**Streptomyces sp. M7 proteome during growth with lindane compared with glucose [1-168 of 504]**

Lindane (gamma-hexachlorocyclohexane) is a persistent organochlorine insecticide, and Streptomyces sp. M7 can remove it from culture media and soils. Whole-cell proteomes of cultures grown with lindane were compared with cultures grown on glucose. In other bacteria, lindane breakdown begins with a dehydrochlorinase (LinA) and a haloalkane dehalogenase (LinB), which strip chlorines from the ring before it is further degraded.

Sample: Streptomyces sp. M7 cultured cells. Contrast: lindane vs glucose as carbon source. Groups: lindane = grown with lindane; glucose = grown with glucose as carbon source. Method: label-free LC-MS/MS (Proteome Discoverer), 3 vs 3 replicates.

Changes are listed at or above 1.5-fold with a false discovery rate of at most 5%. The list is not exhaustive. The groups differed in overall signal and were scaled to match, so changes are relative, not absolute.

Of 1527 proteins tested, 230 were higher and 274 lower in “lindane” than in “glucose”.

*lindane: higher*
* 1760.12.peg.2752, hypothetical protein	39×
* 1760.12.peg.1578, 5-aminopentanamidase (EC 3.5.1.30)	36×
* 1760.12.peg.943, cholesterol esterase	25×
* 1760.12.peg.1293, putative ATPase	25×
* 1760.12.peg.327, Methylcrotonyl-CoA carboxylase carboxyl transferase subunit (EC 6.4.1.4)	18×
* 1760.12.peg.3917, LSU ribosomal protein L29p (L35e)	18×
* 1760.12.peg.2746, Acetoacetyl-CoA synthetase (EC 6.2.1.16) / Long-chain-fatty-acid--CoA ligase (EC 6.2.1.3)	17×
* 1760.12.peg.2632, Transamidase GatB domain protein	17×
* 1760.12.peg.325, Hydroxymethylglutaryl-CoA lyase (EC 4.1.3.4)	16×
* 1760.12.peg.1605, Butyryl-CoA dehydrogenase (EC 1.3.99.2)	16×
* 1760.12.peg.581, Phosphoenolpyruvate carboxykinase	14×
* 1760.12.peg.6212, 2-amino-3-ketobutyrate coenzyme A ligase (EC 2.3.1.29)	14×
* 1760.12.peg.6447, Sialidases bacterial nutrition and cellular interactions	13×
* 1760.12.peg.4602, PspA/IM30 family protein	12×
* 1760.12.peg.433, 6-phospho-beta-glucosidase (EC 3.2.1.86)	12×
* 1760.12.peg.2396, putative DNA-binding protein	11×
* 1760.12.peg.2955, Putative translation initiation inhibitor, yjgF family	11×
* 1760.12.peg.209, 4-hydroxyphenylpyruvate dioxygenase (EC 1.13.11.27)	11×
* 1760.12.peg.233, Nucleoside 5-triphosphatase RdgB (dHAPTP, dITP, XTP-specific) (EC 3.6.1.15)	9.8×
* 1760.12.peg.3190, Haloalkane Dehalogenase (EC 3.8.1.5)	9.5×
* 1760.12.peg.1883, deazaflavin-dependent oxidoreductase, nitroreductase family	9.5×
* 1760.12.peg.565, Transcriptional regulator, MarR family	9.5×
* 1760.12.peg.4874, Delta-1-pyrroline-5-carboxylate dehydrogenase (EC 1.5.1.12)	9.5×
* 1760.12.peg.2855, putative dipeptidase	9.3×
* 1760.12.peg.1315, Homogentisate 1,2-dioxygenase (EC 1.13.11.5)	9.2×
* 1760.12.peg.3479, FIG01125392: hypothetical protein	9×
* 1760.12.peg.4213, putative ABC transporter ATP-binding protein	8.8×
* 1760.12.peg.4603, FIG01122629: hypothetical protein	8.8×
* 1760.12.peg.6, zinc_ribbon_2 and FHA domain-containing protein	8.7×
* 1760.12.peg.3596, YcfF/hinT protein: a purine nucleoside phosphoramidase	8.6×
* 1760.12.peg.3814, putative isobutyryl-CoA mutase, chain B	8.4×
* 1760.12.peg.469, Erythritol kinase EryA (EC 2.7.1.27)	8.4×
* 1760.12.peg.1208, ABC transporter ATP-binding protein	8.4×
* 1760.12.peg.4848, Aspartyl/ Glutamyl-tRNA amidotransferase subunit C (EC 6.3.5.6/7)	8×
* 1760.12.peg.1909, putative prolyl aminopeptidase	8×
* 1760.12.peg.2774, Xanthine dehydrogenase, molybdenum binding subunit (EC 1.17.1.4)	7.8×
* 1760.12.peg.4005, NADH-ubiquinone oxidoreductase chain G (EC 1.6.5.3)	7.7×
* 1760.12.peg.6488, FIG01123594: hypothetical protein	7.7×
* 1760.12.peg.911, F-type H+-transporting ATPase subunit delta	7.4×
* 1760.12.peg.4476, FIG137478: Hypothetical protein	7.2×
* 1760.12.peg.4388, Beta-glucosidase (EC 3.2.1.21)	7.1×
* 1760.12.peg.2731, Guanine deaminase (EC 3.5.4.3)	7.1×

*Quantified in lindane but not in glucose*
* 1760.12.peg.5630, putative DnaK suppressor protein	3/3 replicates
* 1760.12.peg.729, FIG01120946: hypothetical protein	3/3 replicates
* 1760.12.peg.1506, putative DNA polymerase III	3/3 replicates
* 1760.12.peg.1853, Phosphoesterase	3/3 replicates
* 1760.12.peg.1441, LSU ribosomal protein L20p	3/3 replicates
* 1760.12.peg.87, Methionine gamma-lyase (EC 4.4.1.11)	3/3 replicates
* 1760.12.peg.811, N-acetylmuramoyl-L-alanine amidase	3/3 replicates
* 1760.12.peg.5498, hypothetical protein	3/3 replicates
* 1760.12.peg.1148, 4-carboxymuconolactone decarboxylase (EC 4.1.1.44)	3/3 replicates
* 1760.12.peg.50, Dehydrochlorinase	3/3 replicates
* 1760.12.peg.3915, LSU ribosomal protein L14p (L23e)	3/3 replicates
* 1760.12.peg.4841, probable hydrolase	3/3 replicates
* 1760.12.peg.1687, RNA polymerase sigma-70 factor	3/3 replicates
* 1760.12.peg.5894, putative aminotransferase	3/3 replicates
* 1760.12.peg.558, hypothetical protein	3/3 replicates
* 1760.12.peg.3788, hypothetical protein	3/3 replicates
* 1760.12.peg.1608, Leucine-responsive regulatory protein, regulator for leucine (or lrp) regulon and high-affinity branched-chain amino acid transport system	3/3 replicates
* 1760.12.peg.2253, Pyridoxine 5'-phosphate oxidase, Rv1155	3/3 replicates
* 1760.12.peg.595, regulator of sigma factor	3/3 replicates
* 1760.12.peg.553, eptidase	3/3 replicates
* 1760.12.peg.4414, TetR family transcriptional regulator	3/3 replicates
* 1760.12.peg.5049, COG0779: clustered with transcription termination protein NusA	3/3 replicates
* 1760.12.peg.236, Cytoplasmic membrane protein FsxA	3/3 replicates
* 1760.12.peg.6565, hypothetical protein	3/3 replicates
* 1760.12.peg.26, Transcriptional regulator, PadR family	3/3 replicates
* 1760.12.peg.488, FIG01131010: hypothetical protein	3/3 replicates
* 1760.12.peg.5909, Gamma-glutamyltranspeptidase (EC 2.3.2.2)	3/3 replicates
* 1760.12.peg.3132, putative secreted protein	3/3 replicates
* 1760.12.peg.783, anti-sigma factor	3/3 replicates
* 1760.12.peg.2956, putative acyl-CoA dehydrogenase	3/3 replicates
* 1760.12.peg.2193, 5-deoxy-glucuronate isomerase (EC 5.3.1.-)	3/3 replicates
* 1760.12.peg.3048, FIG00945285: hypothetical protein	3/3 replicates
* 1760.12.peg.3790, FIG01127798: hypothetical protein	3/3 replicates
* 1760.12.peg.1830, 3-oxoacyl-[acyl-carrier protein] reductase (EC 1.1.1.100)	3/3 replicates
* 1760.12.peg.3576, FIG01122907: hypothetical protein	3/3 replicates
* 1760.12.peg.2733, 5-Hydroxyisourate Hydrolase (HIUase) (EC 3.5.2.17)	3/3 replicates
* 1760.12.peg.6564, TPR domain protein	3/3 replicates
* 1760.12.peg.430, sugar-binding protein	3/3 replicates
* 1760.12.peg.3369, 5'-nucleotidase (EC 3.1.3.5)	3/3 replicates
* 1760.12.peg.6252, Penicillin amidase or penicillin acylase EC:3.5.1.11	3/3 replicates
* 1760.12.peg.2687, putative ClpX protein	3/3 replicates

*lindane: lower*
* 1760.12.peg.507, Non-specific DNA-binding protein HBsu	110×
* 1760.12.peg.828, NAD-dependent malic enzyme (EC 1.1.1.38)	95×
* 1760.12.peg.6866, peptide ABC transporter peptide-binding protein,putative	88×
* 1760.12.peg.3355, probable sseC protein	70×
* 1760.12.peg.824, putative methyltransferase	67×
* 1760.12.peg.1233, NAD kinase (EC 2.7.1.23)	48×
* 1760.12.peg.1692, Dihydroxy-acid dehydratase (EC 4.2.1.9)	31×
* 1760.12.peg.4368, 2-polyprenyl-6-methoxyphenol hydroxylase and related FAD-dependent oxidoreductases	31×
* 1760.12.peg.4912, 3-isopropylmalate dehydratase large subunit (EC 4.2.1.33)	27×
* 1760.12.peg.4363, triphenylmethane reductase (TMR)-like protein	25×
* 1760.12.peg.2792, FIG01126337: hypothetical protein	21×
* 1760.12.peg.4931, Phosphopantetheine adenylyltransferase (EC 2.7.7.3)	20×
* 1760.12.peg.104, Adenylosuccinate lyase (EC 4.3.2.2)	19×
* 1760.12.peg.641, 4-hydroxy-3-methylbut-2-enyl diphosphate reductase (EC 1.17.1.2)	19×
* 1760.12.peg.4684, MoxR-like ATPases	18×
* 1760.12.peg.5530, Protein acetyltransferase	16×
* 1760.12.peg.143, 6-phosphofructokinase (EC 2.7.1.11)	16×
* 1760.12.peg.4672, Cell division protein FtsZ (EC 3.4.24.-)	16×
* 1760.12.peg.1717, Phosphoribosylformylglycinamidine synthase, synthetase subunit (EC 6.3.5.3)	15×
* 1760.12.peg.4704, Thiazole biosynthesis protein ThiG	15×
* 1760.12.peg.4678, D-alanyl-D-alanine ligase (EC 6.3.2.10)	14×
* 1760.12.peg.1588, Riboflavin synthase eubacterial/eukaryotic (EC 2.5.1.9)	14×
* 1760.12.peg.153, Thioredoxin reductase (EC 1.8.1.9)	14×
* 1760.12.peg.3448, Glutamate synthase	14×
* 1760.12.peg.740, Sulfur carrier protein adenylyltransferase ThiF	14×
* 1760.12.peg.4913, 3-isopropylmalate dehydratase small subunit (EC 4.2.1.33)	13×
* 1760.12.peg.583, Aspartate aminotransferase (EC 2.6.1.1)	13×
* 1760.12.peg.1075, Iron-sulfur cluster assembly protein SufD	13×
* 1760.12.peg.1216, ABC transporter, ATP-binding protein	13×
* 1760.12.peg.3817, ATP-dependent DNA helicase UvrD/PcrA	12×
* 1760.12.peg.4892, Acetyl-coenzyme A carboxyl transferase alpha chain (EC 6.4.1.2) / Acetyl-coenzyme A carboxyl transferase beta chain (EC 6.4.1.2)	12×
* 1760.12.peg.1085, 2,3,4,5-tetrahydropyridine-2,6-dicarboxylate N-succinyltransferase (EC 2.3.1.117)	12×
* 1760.12.peg.5948, Lactoylglutathione lyase and related lyases	12×
* 1760.12.peg.7055, putative hydrolase	11×
* 1760.12.peg.6773, Dihydrofolate reductase (EC 1.5.1.3)	11×
* 1760.12.peg.5247, cAMP-binding proteins - catabolite gene activator and regulatory subunit of cAMP-dependent protein kinases	11×
* 1760.12.peg.2600, Aspartokinase (EC 2.7.2.4)	11×
* 1760.12.peg.3547, Glycyl-tRNA synthetase (EC 6.1.1.14)	11×
* 1760.12.peg.6916, Universal stress protein family	10×
* 1760.12.peg.1074, Iron-sulfur cluster assembly protein SufB	10×
* 1760.12.peg.3447, Glutamate synthase	10×
* 1760.12.peg.2340, Histone acetyltransferase HPA2 and related acetyltransferases	10×

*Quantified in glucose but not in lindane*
* 1760.12.peg.5441, probable methyltransferase	3/3 replicates
* 1760.12.peg.3878, NAD(P)HX epimerase / NAD(P)HX dehydratase	3/3 replicates
* 1760.12.peg.41, putative short chain oxidoreductase	3/3 replicates
* 1760.12.peg.3642, glycosyl transferase, family 2	3/3 replicates
* 1760.12.peg.6867, adenosylmethionine-dependent methyltransferases	3/3 replicates
* 1760.12.peg.2825, Sulfate adenylyltransferase subunit 1 (EC 2.7.7.4)	3/3 replicates
* 1760.12.peg.1956, Universal stress protein family	3/3 replicates
* 1760.12.peg.4886, (R)-citramalate synthase (EC 2.3.1.182)	3/3 replicates
* 1760.12.peg.4609, Quinolinate synthetase (EC 2.5.1.72)	3/3 replicates
* 1760.12.peg.5512, putative polyketide synthase.	3/3 replicates
* 1760.12.peg.6238, Phosphotransferase enzyme family	3/3 replicates
* 1760.12.peg.2757, Putative ATP/GTP-binding protein	3/3 replicates
* 1760.12.peg.4843, Lysine decarboxylase (EC 4.1.1.18)	3/3 replicates
* 1760.12.peg.3716, N-acyl-L-amino acid amidohydrolase	3/3 replicates
* 1760.12.peg.5354, Dihydrofolate reductase (EC 1.5.1.3)	3/3 replicates
* 1760.12.peg.5924, Methylsuccinyl-CoA dehydrogenase, predicted by (Erb et al, 2007)	3/3 replicates
* 1760.12.peg.1234, DNA repair protein RecN	3/3 replicates
* 1760.12.peg.3363, putative protease	3/3 replicates
* 1760.12.peg.5036, 1-hydroxy-2-methyl-2-(E)-butenyl 4-diphosphate synthase (EC 1.17.7.1)	3/3 replicates
* 1760.12.peg.4369, Pyridoxine 5'-phosphate (PNP) oxidase-like and flavin reductase-like proteins	3/3 replicates
* 1760.12.peg.6188, 1-hydroxy-2-methyl-2-(E)-butenyl 4-diphosphate synthase (EC 1.17.7.1)	3/3 replicates
* 1760.12.peg.4920, D-alanine--D-alanine ligase (EC 6.3.2.4)	3/3 replicates
* 1760.12.peg.1464, Acetylornithine aminotransferase (EC 2.6.1.11)	3/3 replicates
* 1760.12.peg.1611, Cytoplasmic membrane protein FsxA	3/3 replicates
* 1760.12.peg.1691, Transcriptional regulator, TetR family	3/3 replicates
* 1760.12.peg.4379, Transcriptional regulator, TetR family	3/3 replicates
* 1760.12.peg.4998, Ribosomal RNA large subunit methyltransferase N (EC 2.1.1.-)	3/3 replicates
* 1760.12.peg.4576, Octanoate-[acyl-carrier-protein]-protein-N-octanoyltransferase	3/3 replicates
* 1760.12.peg.246, putative secreted protein	3/3 replicates
* 1760.12.peg.550, putative lipoprotein	3/3 replicates
* 1760.12.peg.4637, Imidazole glycerol phosphate synthase amidotransferase subunit (EC 2.4.2.-)	3/3 replicates
* 1760.12.peg.5072, hypothetical protein	3/3 replicates
* 1760.12.peg.4168, FIG01124553: hypothetical protein	3/3 replicates
* 1760.12.peg.2822, Phosphoadenylyl-sulfate reductase [thioredoxin] (EC 1.8.4.8) / Adenylyl-sulfate reductase [thioredoxin] (EC 1.8.4.10)	3/3 replicates
* 1760.12.peg.1659, DNA-binding response regulator, LuxR family	3/3 replicates
* 1760.12.peg.3618, Hypothetical protein DUF194, DegV family	3/3 replicates
* 1760.12.peg.4058, Thiol:disulfide oxidoreductase related to ResA	3/3 replicates
* 1760.12.peg.4074, putative oxidoreductase	3/3 replicates
* 1760.12.peg.6918, Pyruvate formate-lyase activating enzyme (EC 1.97.1.4)	3/3 replicates
* 1760.12.peg.4430, Putative phosphatase YfbT	3/3 replicates
* 1760.12.peg.6861, Endoribonuclease L-PSP	3/3 replicates
* 1760.12.peg.3059, Alkaline phosphodiesterase I (EC 3.1.4.1) / Nucleotide pyrophosphatase (EC 3.6.1.9)	3/3 replicates
* 1760.12.peg.2902, putative ATP/GTP-binding integral membrane protein	3/3 replicates

A dehydrochlorinase was detected only in lindane-grown cells, and a haloalkane dehalogenase rose about 9.5-fold, matching the first steps of known lindane degradation pathways. Phosphoenolpyruvate carboxykinase was higher and 6-phosphofructokinase lower, consistent with cells running gluconeogenesis without sugar, while enzymes of leucine breakdown also rose (methylcrotonyl-CoA carboxylase, hydroxymethylglutaryl-CoA lyase). Because the two conditions differ in carbon source and probably in growth rate, many changes, such as lower elongation factor Tu and amino acid biosynthesis enzymes, may reflect slower growth rather than lindane itself.